## LPCAT4, Lysophosphatidylcholine acyltransferase 4 in Sus scrofa

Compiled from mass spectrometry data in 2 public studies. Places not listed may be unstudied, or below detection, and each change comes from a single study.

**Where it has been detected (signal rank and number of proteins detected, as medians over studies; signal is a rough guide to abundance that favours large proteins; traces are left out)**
- caudate nucleus — rank 2100 of 5100 (1 study)
- cerebral cortex — rank 2400 of 4600 (1 study)
- pancreatic ductal organoids — rank 4100 of 8300 (1 study)